JEQ12_013953 (Reticulon), Ovis aries

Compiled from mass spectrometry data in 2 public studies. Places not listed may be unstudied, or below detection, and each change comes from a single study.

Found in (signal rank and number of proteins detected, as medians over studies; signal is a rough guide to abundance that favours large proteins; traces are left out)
• liver  rank 1000 of 4800 (1 study)

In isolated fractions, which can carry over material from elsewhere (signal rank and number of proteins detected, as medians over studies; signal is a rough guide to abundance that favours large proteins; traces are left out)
• amniotic epithelial cells, culture medium  rank 300 of 2400 (1 study)
• amniotic epithelial cells, microvesicle-depleted culture medium  rank 620 of 2100 (1 study)